# NAPE 22:5_18:0

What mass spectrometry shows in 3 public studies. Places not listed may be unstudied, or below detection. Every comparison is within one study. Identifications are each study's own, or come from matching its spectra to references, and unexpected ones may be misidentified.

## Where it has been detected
- liver (Mus musculus); 1 study

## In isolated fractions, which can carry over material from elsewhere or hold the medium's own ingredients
- skeletal muscle, mitochondria (Mus musculus); 1 study

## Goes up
- plasma of female mice with experimental autoimmune encephalomyelitis | lauric acid-rich diet vs normal chow, both with vehicle | 2.3x (n=9)